COQ6 Ubiquinone biosynthesis monooxygenase COQ6, mitochondrial in Neurospora crassa

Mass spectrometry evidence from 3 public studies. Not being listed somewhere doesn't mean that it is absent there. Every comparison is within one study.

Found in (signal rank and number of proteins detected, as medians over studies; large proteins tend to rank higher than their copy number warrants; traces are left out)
conidia | rank 950 of 3600 (1 study)
cultured cells | rank 1600 of 3200 (2 studies, 1600 to 1700)
mycelium | rank 2300 of 3600 (1 study)